Tankyrase 1 binding protein 1 (TNKS1BP1) in Equus caballus

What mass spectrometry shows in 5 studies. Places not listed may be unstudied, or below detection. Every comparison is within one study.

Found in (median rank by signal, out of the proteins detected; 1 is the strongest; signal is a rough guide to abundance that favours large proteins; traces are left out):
• myofibroblasts — no. 180 of 3200 (1 study)
• superficial digital flexor tendon — no. 1300 of 4600 (1 study)
• common digital extensor tendon — no. 1200 of 3800 (1 study)
• deep digital flexor tendon — no. 1200 of 3900 (1 study)
• left atrium — no. 1800 of 3100 (3 studies, 1300 to 2800)
• right atrium — no. 2100 of 3900 (2 studies, 1700 to 2500)
• right ventricle — no. 2600 of 4600 (1 study)
• left ventricle — no. 2800 of 4500 (1 study)